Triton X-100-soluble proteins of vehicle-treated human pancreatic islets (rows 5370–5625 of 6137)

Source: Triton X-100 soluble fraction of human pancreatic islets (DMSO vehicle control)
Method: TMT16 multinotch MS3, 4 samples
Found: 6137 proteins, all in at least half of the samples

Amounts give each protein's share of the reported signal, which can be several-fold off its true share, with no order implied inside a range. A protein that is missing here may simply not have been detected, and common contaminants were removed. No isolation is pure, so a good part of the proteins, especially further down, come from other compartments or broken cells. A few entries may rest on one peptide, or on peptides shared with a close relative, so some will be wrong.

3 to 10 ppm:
{"symbol": "ABCA5", "accession": "Q8WWZ7", "protein_name": "Cholesterol transporter ABCA5"}
{"symbol": "ABCD1", "accession": "P33897", "protein_name": "ATP-binding cassette sub-family D member 1"}
{"symbol": "ABL1", "accession": "P00519", "protein_name": "Tyrosine-protein kinase ABL1"}
{"symbol": "ADA", "accession": "P00813", "protein_name": "Adenosine deaminase"}
{"symbol": "ADCK5", "accession": "Q3MIX3", "protein_name": "Uncharacterized aarF domain-containing protein kinase 5"}
{"symbol": "AEBP1", "accession": "Q8IUX7", "protein_name": "Adipocyte enhancer-binding protein 1"}
{"symbol": "AKAP10", "accession": "O43572", "protein_name": "A-kinase anchor protein 10, mitochondrial"}
{"symbol": "ANXA13", "accession": "P27216", "protein_name": "Annexin A13"}
{"symbol": "ATG13", "accession": "O75143", "protein_name": "Autophagy-related protein 13"}
{"symbol": "ATP13A3", "accession": "Q9H7F0", "protein_name": "Polyamine-transporting ATPase 13A3"}
{"symbol": "ATP6V0A2", "accession": "Q9Y487", "protein_name": "V-type proton ATPase 116 kDa subunit a 2"}
{"symbol": "BAZ2B", "accession": "Q9UIF8", "protein_name": "Bromodomain adjacent to zinc finger domain protein 2B"}
{"symbol": "BBS1", "accession": "Q8NFJ9", "protein_name": "BBSome complex member BBS1"}
{"symbol": "BCL7C", "accession": "Q8WUZ0", "protein_name": "B-cell CLL/lymphoma 7 protein family member C"}
{"symbol": "BPTF", "accession": "Q12830", "protein_name": "Nucleosome-remodeling factor subunit BPTF"}
{"symbol": "BTBD2", "accession": "Q9BX70", "protein_name": "BTB/POZ domain-containing protein 2"}
{"symbol": "CAB39L", "accession": "Q9H9S4", "protein_name": "Calcium-binding protein 39-like"}
{"symbol": "CADM4", "accession": "Q8NFZ8", "protein_name": "Cell adhesion molecule 4"}
{"symbol": "CASP4", "accession": "P49662", "protein_name": "Caspase-4"}
{"symbol": "CBX8", "accession": "Q9HC52", "protein_name": "Chromobox protein homolog 8"}
{"symbol": "CCDC117", "accession": "Q8IWD4", "protein_name": "Coiled-coil domain-containing protein 117"}
{"symbol": "CCNDBP1", "accession": "O95273", "protein_name": "Cyclin-D1-binding protein 1"}
{"symbol": "CCNL1", "accession": "Q9UK58", "protein_name": "Cyclin-L1"}
{"symbol": "CDC26", "accession": "Q8NHZ8", "protein_name": "Anaphase-promoting complex subunit CDC26"}
{"symbol": "CDC27", "accession": "P30260", "protein_name": "Cell division cycle protein 27 homolog"}
{"symbol": "CDC42EP3", "accession": "Q9UKI2", "protein_name": "Cdc42 effector protein 3"}
{"symbol": "CDNF", "accession": "Q49AH0", "protein_name": "Cerebral dopamine neurotrophic factor"}
{"symbol": "CHTOP", "accession": "Q9Y3Y2", "protein_name": "Chromatin target of PRMT1 protein"}
{"symbol": "CLDND1", "accession": "Q9NY35", "protein_name": "Claudin domain-containing protein 1"}
{"symbol": "COQ10A", "accession": "Q96MF6", "protein_name": "Coenzyme Q-binding protein COQ10 homolog A, mitochondrial"}
{"symbol": "CP", "accession": "P00450", "protein_name": "Ceruloplasmin"}
{"symbol": "CPNE8", "accession": "Q86YQ8", "protein_name": "Copine-8"}
{"symbol": "CPVL", "accession": "Q9H3G5", "protein_name": "Probable serine carboxypeptidase CPVL"}
{"symbol": "CTRC", "accession": "Q99895", "protein_name": "Chymotrypsin-C"}
{"symbol": "CYGB", "accession": "Q8WWM9", "protein_name": "Cytoglobin"}
{"symbol": "DCAF16", "accession": "Q9NXF7", "protein_name": "DDB1- and CUL4-associated factor 16"}
{"symbol": "DDX3Y", "accession": "O15523", "protein_name": "ATP-dependent RNA helicase DDX3Y"}
{"symbol": "DENND2D", "accession": "Q9H6A0", "protein_name": "DENN domain-containing protein 2D"}
{"symbol": "DENND6A", "accession": "Q8IWF6", "protein_name": "Protein DENND6A"}
{"symbol": "DEPDC5", "accession": "O75140", "protein_name": "GATOR1 complex protein DEPDC5"}
{"symbol": "DGAT1", "accession": "O75907", "protein_name": "Diacylglycerol O-acyltransferase 1"}
{"symbol": "DGKE", "accession": "P52429", "protein_name": "Diacylglycerol kinase epsilon"}
{"symbol": "DHX40", "accession": "Q8IX18", "protein_name": "Probable ATP-dependent RNA helicase DHX40"}
{"symbol": "DOCK11", "accession": "Q5JSL3", "protein_name": "Dedicator of cytokinesis protein 11"}
{"symbol": "DUSP19", "accession": "Q8WTR2", "protein_name": "Dual specificity protein phosphatase 19"}
{"symbol": "DYRK1A", "accession": "Q13627", "protein_name": "Dual specificity tyrosine-phosphorylation-regulated kinase 1A"}
{"symbol": "E2F5", "accession": "Q15329", "protein_name": "Transcription factor E2F5"}
{"symbol": "EIF4EBP1", "accession": "Q13541", "protein_name": "Eukaryotic translation initiation factor 4E-binding protein 1"}
{"symbol": "EMC9", "accession": "Q9Y3B6", "protein_name": "ER membrane protein complex subunit 9"}
{"symbol": "ENTPD6", "accession": "O75354", "protein_name": "Ectonucleoside triphosphate diphosphohydrolase 6"}
{"symbol": "EPDR1", "accession": "Q9UM22", "protein_name": "Mammalian ependymin-related protein 1"}
{"symbol": "EVA1A", "accession": "Q9H8M9", "protein_name": "Protein eva-1 homolog A"}
{"symbol": "EXOSC5", "accession": "Q9NQT4", "protein_name": "Exosome complex component RRP46"}
{"symbol": "EXOSC6", "accession": "Q5RKV6", "protein_name": "Exosome complex component MTR3"}
{"symbol": "FBXW11", "accession": "Q9UKB1", "protein_name": "F-box/WD repeat-containing protein 11"}
{"symbol": "FCHSD1", "accession": "Q86WN1", "protein_name": "F-BAR and double SH3 domains protein 1"}
{"symbol": "FITM2", "accession": "Q8N6M3", "protein_name": "Acyl-coenzyme A diphosphatase FITM2"}
{"symbol": "FKBP1B", "accession": "P68106", "protein_name": "Peptidyl-prolyl cis-trans isomerase FKBP1B"}
{"symbol": "FLNC", "accession": "Q14315", "protein_name": "Filamin-C"}
{"symbol": "FLVCR1", "accession": "Q9Y5Y0", "protein_name": "Choline/ethanolamine transporter FLVCR1"}
{"symbol": "FREM2", "accession": "Q5SZK8", "protein_name": "FRAS1-related extracellular matrix protein 2"}
{"symbol": "FRG1", "accession": "Q14331", "protein_name": "Protein FRG1"}
{"symbol": "FXYD6", "accession": "Q9H0Q3", "protein_name": "FXYD domain-containing ion transport regulator 6"}
{"symbol": "GAN", "accession": "Q9H2C0", "protein_name": "Gigaxonin"}
{"symbol": "GBA2", "accession": "Q9HCG7", "protein_name": "Non-lysosomal glucosylceramidase"}
{"symbol": "GCFC2", "accession": "P16383", "protein_name": "Intron Large complex component GCFC2"}
{"symbol": "GIMAP4", "accession": "Q9NUV9", "protein_name": "GTPase IMAP family member 4"}
{"symbol": "GIPC2", "accession": "Q8TF65", "protein_name": "PDZ domain-containing protein GIPC2"}
{"symbol": "GNPTG", "accession": "Q9UJJ9", "protein_name": "N-acetylglucosamine-1-phosphotransferase subunit gamma"}
{"symbol": "GRWD1", "accession": "Q9BQ67", "protein_name": "Glutamate-rich WD repeat-containing protein 1"}
{"symbol": "GUSB", "accession": "P08236", "protein_name": "Beta-glucuronidase"}
{"symbol": "HEATR3", "accession": "Q7Z4Q2", "protein_name": "HEAT repeat-containing protein 3"}
{"symbol": "HERC5", "accession": "Q9UII4", "protein_name": "E3 ISG15--protein ligase HERC5"}
{"symbol": "HK2", "accession": "P52789", "protein_name": "Hexokinase-2"}
{"symbol": "HLA-DPB1", "accession": "P04440", "protein_name": "HLA class II histocompatibility antigen, DP beta 1 chain"}
{"symbol": "HNF1A", "accession": "P20823", "protein_name": "Hepatocyte nuclear factor 1-alpha"}
{"symbol": "IBTK", "accession": "Q9P2D0", "protein_name": "Inhibitor of Bruton tyrosine kinase"}
{"symbol": "IFT122", "accession": "Q9HBG6", "protein_name": "Intraflagellar transport protein 122 homolog"}
{"symbol": "IKBKB", "accession": "O14920", "protein_name": "Inhibitor of nuclear factor kappa-B kinase subunit beta"}
{"symbol": "IL18", "accession": "Q14116", "protein_name": "Interleukin-18"}
{"symbol": "INTS10", "accession": "Q9NVR2", "protein_name": "Integrator complex subunit 10"}
{"symbol": "IPO13", "accession": "O94829", "protein_name": "Importin-13"}
{"symbol": "IQCD", "accession": "Q96DY2", "protein_name": "Dynein regulatory complex protein 10"}
{"symbol": "JMJD7", "accession": "P0C870", "protein_name": "Bifunctional peptidase and (3S)-lysyl hydroxylase JMJD7"}
{"symbol": "KCNAB2", "accession": "Q13303", "protein_name": "Voltage-gated potassium channel subunit beta-2"}
{"symbol": "KCTD21", "accession": "Q4G0X4", "protein_name": "BTB/POZ domain-containing protein KCTD21"}
{"symbol": "KLHL22", "accession": "Q53GT1", "protein_name": "Kelch-like protein 22"}
{"symbol": "LAGE3", "accession": "Q14657", "protein_name": "EKC/KEOPS complex subunit LAGE3"}
{"symbol": "LDLR", "accession": "P01130", "protein_name": "Low-density lipoprotein receptor"}
{"symbol": "MAEA", "accession": "Q7L5Y9", "protein_name": "E3 ubiquitin-protein transferase MAEA"}
{"symbol": "MB21D2", "accession": "Q8IYB1", "protein_name": "Nucleotidyltransferase MB21D2"}
{"symbol": "METTL5", "accession": "Q9NRN9", "protein_name": "rRNA N(6)-adenosine-methyltransferase METTL5"}
{"symbol": "METTL9", "accession": "Q9H1A3", "protein_name": "Protein-L-histidine N-pros-methyltransferase"}
{"symbol": "MFGE8", "accession": "Q08431", "protein_name": "Lactadherin"}
{"symbol": "MGRN1", "accession": "O60291", "protein_name": "E3 ubiquitin-protein ligase MGRN1"}
{"symbol": "MINDY3", "accession": "Q9H8M7", "protein_name": "Ubiquitin carboxyl-terminal hydrolase MINDY-3"}
{"symbol": "MLXIP", "accession": "Q9HAP2", "protein_name": "MLX-interacting protein"}
{"symbol": "MSI1", "accession": "O43347", "protein_name": "RNA-binding protein Musashi homolog 1"}
{"symbol": "MSMO1", "accession": "Q15800", "protein_name": "Methylsterol monooxygenase 1"}
{"symbol": "MT-ND4", "accession": "P03905", "protein_name": "NADH-ubiquinone oxidoreductase chain 4"}
{"symbol": "MTHFD2", "accession": "P13995", "protein_name": "Bifunctional methylenetetrahydrofolate dehydrogenase/cyclohydrolase, mitochondrial"}
{"symbol": "MTMR1", "accession": "Q13613", "protein_name": "Phosphatidylinositol-3-phosphate phosphatase MTMR1"}
{"symbol": "MYORG", "accession": "Q6NSJ0", "protein_name": "Myogenesis-regulating glycosidase"}
{"symbol": "NAAA", "accession": "Q02083", "protein_name": "N-acylethanolamine-hydrolyzing acid amidase"}
{"symbol": "NCBP2AS2", "accession": "Q69YL0", "protein_name": "Protein NCBP2AS2"}
{"symbol": "NEO1", "accession": "Q92859", "protein_name": "Neogenin"}
{"symbol": "NKX6-1", "accession": "P78426", "protein_name": "Homeobox protein Nkx-6.1"}
{"symbol": "NOCT", "accession": "Q9UK39", "protein_name": "Nocturnin"}
{"symbol": "NOL6", "accession": "Q9H6R4", "protein_name": "Nucleolar protein 6"}
{"symbol": "NPRL2", "accession": "Q8WTW4", "protein_name": "GATOR1 complex protein NPRL2"}
{"symbol": "NUMBL", "accession": "Q9Y6R0", "protein_name": "Numb-like protein"}
{"symbol": "OSBPL6", "accession": "Q9BZF3", "protein_name": "Oxysterol-binding protein-related protein 6"}
{"symbol": "OSGEPL1", "accession": "Q9H4B0", "protein_name": "tRNA N6-adenosine threonylcarbamoyltransferase, mitochondrial"}
{"symbol": "OTUD7B", "accession": "Q6GQQ9", "protein_name": "OTU domain-containing protein 7B"}
{"symbol": "PAPPA2", "accession": "Q9BXP8", "protein_name": "Pappalysin-2"}
{"symbol": "PARVB", "accession": "Q9HBI1", "protein_name": "Beta-parvin"}
{"symbol": "PAXBP1", "accession": "Q9Y5B6", "protein_name": "PAX3- and PAX7-binding protein 1"}
{"symbol": "PES1", "accession": "O00541", "protein_name": "Pescadillo homolog"}
{"symbol": "PGBD5", "accession": "Q8N414", "protein_name": "PiggyBac transposable element-derived protein 5"}
{"symbol": "PHACTR4", "accession": "Q8IZ21", "protein_name": "Phosphatase and actin regulator 4"}
{"symbol": "PIK3C2A", "accession": "O00443", "protein_name": "Phosphatidylinositol 4-phosphate 3-kinase C2 domain-containing subunit alpha"}
{"symbol": "PKIG", "accession": "Q9Y2B9", "protein_name": "cAMP-dependent protein kinase inhibitor gamma"}
{"symbol": "POLK", "accession": "Q9UBT6", "protein_name": "DNA polymerase kappa"}
{"symbol": "POLR2D", "accession": "O15514", "protein_name": "DNA-directed RNA polymerase II subunit RPB4"}
{"symbol": "POLR3F", "accession": "Q9H1D9", "protein_name": "DNA-directed RNA polymerase III subunit RPC6"}
{"symbol": "PPP1R16A", "accession": "Q96I34", "protein_name": "Protein phosphatase 1 regulatory subunit 16A"}
{"symbol": "PREX1", "accession": "Q8TCU6", "protein_name": "Phosphatidylinositol 3,4,5-trisphosphate-dependent Rac exchanger 1 protein"}
{"symbol": "RBBP5", "accession": "Q15291", "protein_name": "Retinoblastoma-binding protein 5"}
{"symbol": "RBM28", "accession": "Q9NW13", "protein_name": "RNA-binding protein 28"}
{"symbol": "RBM6", "accession": "P78332", "protein_name": "RNA-binding protein 6"}
{"symbol": "RBSN", "accession": "Q9H1K0", "protein_name": "Rabenosyn-5"}
{"symbol": "RCAN3", "accession": "Q9UKA8", "protein_name": "Calcipressin-3"}
{"symbol": "RCCD1", "accession": "A6NED2", "protein_name": "RCC1 domain-containing protein 1"}
{"symbol": "REEP6", "accession": "Q96HR9", "protein_name": "Receptor expression-enhancing protein 6"}
{"symbol": "RELL1", "accession": "Q8IUW5", "protein_name": "RELT-like protein 1"}
{"symbol": "RNASEH2C", "accession": "Q8TDP1", "protein_name": "Ribonuclease H2 subunit C"}
{"symbol": "RNASEL", "accession": "Q05823", "protein_name": "2-5A-dependent ribonuclease"}
{"symbol": "RNF126", "accession": "Q9BV68", "protein_name": "E3 ubiquitin-protein ligase RNF126"}
{"symbol": "RNF146", "accession": "Q9NTX7", "protein_name": "E3 ubiquitin-protein ligase RNF146"}
{"symbol": "RNF41", "accession": "Q9H4P4", "protein_name": "E3 ubiquitin-protein ligase NRDP1"}
{"symbol": "RPH3A", "accession": "Q9Y2J0", "protein_name": "Rabphilin-3A"}
{"symbol": "SASH1", "accession": "O94885", "protein_name": "SAM and SH3 domain-containing protein 1"}
{"symbol": "SDHAF2", "accession": "Q9NX18", "protein_name": "Succinate dehydrogenase assembly factor 2, mitochondrial"}
{"symbol": "SH3RF1", "accession": "Q7Z6J0", "protein_name": "E3 ubiquitin-protein ligase SH3RF1"}
{"symbol": "SLAIN2", "accession": "Q9P270", "protein_name": "SLAIN motif-containing protein 2"}
{"symbol": "SLC16A2", "accession": "P36021", "protein_name": "Monocarboxylate transporter 8"}
{"symbol": "SLC34A3", "accession": "Q8N130", "protein_name": "Sodium-dependent phosphate transport protein 2C"}
{"symbol": "SLC48A1", "accession": "Q6P1K1", "protein_name": "Heme transporter HRG1"}
{"symbol": "SLCO2A1", "accession": "Q92959", "protein_name": "Solute carrier organic anion transporter family member 2A1"}
{"symbol": "SMG8", "accession": "Q8ND04", "protein_name": "Nonsense-mediated mRNA decay factor SMG8"}
{"symbol": "SORBS1", "accession": "Q9BX66", "protein_name": "Sorbin and SH3 domain-containing protein 1"}
{"symbol": "SP3", "accession": "Q02447", "protein_name": "Transcription factor Sp3"}
{"symbol": "SRSF12", "accession": "Q8WXF0", "protein_name": "Serine/arginine-rich splicing factor 12"}
{"symbol": "STK16", "accession": "O75716", "protein_name": "Serine/threonine-protein kinase 16"}
{"symbol": "STRADA", "accession": "Q7RTN6", "protein_name": "STE20-related kinase adapter protein alpha"}
{"symbol": "STRBP", "accession": "Q96SI9", "protein_name": "Spermatid perinuclear RNA-binding protein"}
{"symbol": "SULT6B1", "accession": "Q6IMI4", "protein_name": "Sulfotransferase 6B1"}
{"symbol": "TBC1D1", "accession": "Q86TI0", "protein_name": "TBC1 domain family member 1"}
{"symbol": "TCEAL1", "accession": "Q15170", "protein_name": "Transcription elongation factor A protein-like 1"}
{"symbol": "TEFM", "accession": "Q96QE5", "protein_name": "Transcription elongation factor, mitochondrial"}
{"symbol": "TIMM29", "accession": "Q9BSF4", "protein_name": "Mitochondrial import inner membrane translocase subunit Tim29"}
{"symbol": "TMEM9", "accession": "Q9P0T7", "protein_name": "Proton-transporting V-type ATPase complex assembly regulator TMEM9"}
{"symbol": "TSC22D2", "accession": "O75157", "protein_name": "TSC22 domain family protein 2"}
{"symbol": "TTC39C", "accession": "Q8N584", "protein_name": "Tetratricopeptide repeat protein 39C"}
{"symbol": "UFSP1", "accession": "Q6NVU6", "protein_name": "Ufm1-specific protease 1"}
{"symbol": "UIMC1", "accession": "Q96RL1", "protein_name": "BRCA1-A complex subunit RAP80"}
{"symbol": "UMAD1", "accession": "C9J7I0", "protein_name": "UBAP1-MVB12-associated (UMA)-domain containing protein 1"}
{"symbol": "UTP23", "accession": "Q9BRU9", "protein_name": "rRNA-processing protein UTP23 homolog"}
{"symbol": "UVRAG", "accession": "Q9P2Y5", "protein_name": "UV radiation resistance-associated gene protein"}
{"symbol": "VARS2", "accession": "Q5ST30", "protein_name": "Valine--tRNA ligase, mitochondrial"}
{"symbol": "VPS37B", "accession": "Q9H9H4", "protein_name": "Vacuolar protein sorting-associated protein 37B"}
{"symbol": "WASF3", "accession": "Q9UPY6", "protein_name": "Actin-binding protein WASF3"}
{"symbol": "WASH6P", "accession": "Q9NQA3", "protein_name": "WAS protein family homolog 6"}
{"symbol": "WDFY3", "accession": "Q8IZQ1", "protein_name": "WD repeat and FYVE domain-containing protein 3"}
{"symbol": "ZDHHC20", "accession": "Q5W0Z9", "protein_name": "Palmitoyltransferase ZDHHC20"}
{"symbol": "ZFP36L1", "accession": "Q07352", "protein_name": "mRNA decay activator protein ZFP36L1"}
{"symbol": "ZGPAT", "accession": "Q8N5A5", "protein_name": "Zinc finger CCCH-type with G patch domain-containing protein"}
{"symbol": "ZNF451", "accession": "Q9Y4E5", "protein_name": "E3 SUMO-protein ligase ZNF451"}

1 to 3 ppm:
{"gene_name": "ABCB10", "accession": "Q9NRK6", "protein": "ATP-binding cassette sub-family B member 10, mitochondrial"}
{"gene_name": "ABHD2", "accession": "P08910", "protein": "Monoacylglycerol lipase ABHD2"}
{"gene_name": "ANAPC1", "accession": "Q9H1A4", "protein": "Anaphase-promoting complex subunit 1"}
{"gene_name": "AP4S1", "accession": "Q9Y587", "protein": "AP-4 complex subunit sigma-1"}
{"gene_name": "ATG101", "accession": "Q9BSB4", "protein": "Autophagy-related protein 101"}
{"gene_name": "ATP6V1G2", "accession": "O95670", "protein": "V-type proton ATPase subunit G 2"}
{"gene_name": "BRIX1", "accession": "Q8TDN6", "protein": "Ribosome biogenesis protein BRX1 homolog"}
{"gene_name": "CARNMT1", "accession": "Q8N4J0", "protein": "Carnosine N-methyltransferase"}
{"gene_name": "CDCA2", "accession": "Q69YH5", "protein": "Cell division cycle-associated protein 2"}
{"gene_name": "CDK2AP1", "accession": "O14519", "protein": "Cyclin-dependent kinase 2-associated protein 1"}
{"gene_name": "CHCHD5", "accession": "Q9BSY4", "protein": "Coiled-coil-helix-coiled-coil-helix domain-containing protein 5"}
{"gene_name": "CHKA", "accession": "P35790", "protein": "Choline kinase alpha"}
{"gene_name": "CHST14", "accession": "Q8NCH0", "protein": "Carbohydrate sulfotransferase 14"}
{"gene_name": "CNNM4", "accession": "Q6P4Q7", "protein": "Metal transporter CNNM4"}
{"gene_name": "COA7", "accession": "Q96BR5", "protein": "Cytochrome c oxidase assembly factor 7"}
{"gene_name": "CYP4V2", "accession": "Q6ZWL3", "protein": "Cytochrome P450 4V2"}
{"gene_name": "DAXX", "accession": "Q9UER7", "protein": "Death domain-associated protein 6"}
{"gene_name": "DENND1A", "accession": "Q8TEH3", "protein": "DENN domain-containing protein 1A"}
{"gene_name": "EIF4ENIF1", "accession": "Q9NRA8", "protein": "Eukaryotic translation initiation factor 4E transporter"}
{"gene_name": "ELL2", "accession": "O00472", "protein": "RNA polymerase II elongation factor ELL2"}
{"gene_name": "ELOVL5", "accession": "Q9NYP7", "protein": "Very long chain fatty acid elongase 5"}
{"gene_name": "EXTL2", "accession": "Q9UBQ6", "protein": "Exostosin-like 2"}
{"gene_name": "FABP3", "accession": "P05413", "protein": "Fatty acid-binding protein, heart"}
{"gene_name": "FOXJ3", "accession": "Q9UPW0", "protein": "Forkhead box protein J3"}
{"gene_name": "GMEB2", "accession": "Q9UKD1", "protein": "Glucocorticoid modulatory element-binding protein 2"}
{"gene_name": "GNB4", "accession": "Q9HAV0", "protein": "Guanine nucleotide-binding protein subunit beta-4"}
{"gene_name": "GNPAT", "accession": "O15228", "protein": "Dihydroxyacetone phosphate acyltransferase"}
{"gene_name": "GTPBP3", "accession": "Q969Y2", "protein": "5-taurinomethyluridine-[tRNA] synthase subunit GTPB3, mitochondrial"}
{"gene_name": "HPS5", "accession": "Q9UPZ3", "protein": "BLOC-2 complex member HPS5"}
{"gene_name": "IFI27L2", "accession": "Q9H2X8", "protein": "Interferon alpha-inducible protein 27-like protein 2"}
{"gene_name": "IL6ST", "accession": "P40189", "protein": "Interleukin-6 receptor subunit beta"}
{"gene_name": "INPP5F", "accession": "Q9Y2H2", "protein": "Phosphatidylinositide phosphatase SAC2"}
{"gene_name": "INTS9", "accession": "Q9NV88", "protein": "Integrator complex subunit 9"}
{"gene_name": "KIN", "accession": "O60870", "protein": "DNA/RNA-binding protein KIN17"}
{"gene_name": "LARP1B", "accession": "Q659C4", "protein": "La-related protein 1B"}
{"gene_name": "LETMD1", "accession": "Q6P1Q0", "protein": "LETM1 domain-containing protein 1"}
{"gene_name": "LSP1", "accession": "P33241", "protein": "Lymphocyte-specific protein 1"}
{"gene_name": "MAMDC2", "accession": "Q7Z304", "protein": "MAM domain-containing protein 2"}
{"gene_name": "MAP2K6", "accession": "P52564", "protein": "Dual specificity mitogen-activated protein kinase kinase 6"}
{"gene_name": "MEAK7", "accession": "Q6P9B6", "protein": "MTOR-associated protein MEAK7"}
{"gene_name": "MICALL1", "accession": "Q8N3F8", "protein": "MICAL-like protein 1"}
{"gene_name": "MLXIPL", "accession": "Q9NP71", "protein": "Carbohydrate-responsive element-binding protein"}
{"gene_name": "MSTO1", "accession": "Q9BUK6", "protein": "Protein misato homolog 1"}
{"gene_name": "MT-ND5", "accession": "P03915", "protein": "NADH-ubiquinone oxidoreductase chain 5"}
{"gene_name": "MTHFD2L", "accession": "Q9H903", "protein": "Bifunctional methylenetetrahydrofolate dehydrogenase/cyclohydrolase 2, mitochondrial"}
{"gene_name": "NOP2", "accession": "P46087", "protein": "28S rRNA (cytosine(4447)-C(5))-methyltransferase"}
{"gene_name": "NUDT18", "accession": "Q6ZVK8", "protein": "8-oxo-dGDP phosphatase NUDT18"}
{"gene_name": "NUP153", "accession": "P49790", "protein": "Nuclear pore complex protein Nup153"}
{"gene_name": "PALM3", "accession": "A6NDB9", "protein": "Paralemmin-3"}
{"gene_name": "PARP10", "accession": "Q53GL7", "protein": "Protein mono-ADP-ribosyltransferase PARP10"}
{"gene_name": "PCF11", "accession": "O94913", "protein": "Pre-mRNA cleavage complex 2 protein Pcf11"}
{"gene_name": "PDE4D", "accession": "Q08499", "protein": "3',5'-cyclic-AMP phosphodiesterase 4D"}
{"gene_name": "PPP1R18", "accession": "Q6NYC8", "protein": "Phostensin"}
{"gene_name": "PRR14L", "accession": "Q5THK1", "protein": "Protein PRR14L"}
{"gene_name": "PZP", "accession": "P20742", "protein": "Pregnancy zone protein"}
{"gene_name": "R3HDM2", "accession": "Q9Y2K5", "protein": "R3H domain-containing protein 2"}
{"gene_name": "RAPGEF4", "accession": "Q8WZA2", "protein": "Rap guanine nucleotide exchange factor 4"}
{"gene_name": "RB1CC1", "accession": "Q8TDY2", "protein": "RB1-inducible coiled-coil protein 1"}
{"gene_name": "RERE", "accession": "Q9P2R6", "protein": "Arginine-glutamic acid dipeptide repeats protein"}
{"gene_name": "RNF25", "accession": "Q96BH1", "protein": "E3 ubiquitin-protein ligase RNF25"}
{"gene_name": "SAAL1", "accession": "Q96ER3", "protein": "Protein SAAL1"}
{"gene_name": "SCML2", "accession": "Q9UQR0", "protein": "Sex comb on midleg-like protein 2"}
{"gene_name": "SH3BP5L", "accession": "Q7L8J4", "protein": "SH3 domain-binding protein 5-like"}
{"gene_name": "SIRPA", "accession": "P78324", "protein": "Tyrosine-protein phosphatase non-receptor type substrate 1"}
{"gene_name": "SLC4A2", "accession": "P04920", "protein": "Anion exchange protein 2"}
{"gene_name": "SLC9A6", "accession": "Q92581", "protein": "Sodium/hydrogen exchanger 6"}
{"gene_name": "TENM3", "accession": "Q9P273", "protein": "Teneurin-3"}
{"gene_name": "TRIM33", "accession": "Q9UPN9", "protein": "E3 ubiquitin-protein ligase TRIM33"}
{"gene_name": "TRIP6", "accession": "Q15654", "protein": "Thyroid receptor-interacting protein 6"}
{"gene_name": "VAMP5", "accession": "O95183", "protein": "Vesicle-associated membrane protein 5"}
{"gene_name": "VAMP7", "accession": "P51809", "protein": "Vesicle-associated membrane protein 7"}
{"gene_name": "WDR19", "accession": "Q8NEZ3", "protein": "WD repeat-containing protein 19"}
{"gene_name": "WTAP", "accession": "Q15007", "protein": "Pre-mRNA-splicing regulator WTAP"}
{"gene_name": "XPA", "accession": "P23025", "protein": "DNA repair protein complementing XP-A cells"}
{"gene_name": "ZBTB7A", "accession": "O95365", "protein": "Zinc finger and BTB domain-containing protein 7A"}
{"gene_name": "ZDHHC5", "accession": "Q9C0B5", "protein": "Palmitoyltransferase ZDHHC5"}
{"gene_name": "ZNF143", "accession": "P52747", "protein": "Zinc finger protein 143"}
{"gene_name": "ZNFX1", "accession": "Q9P2E3", "protein": "NFX1-type zinc finger-containing protein 1"}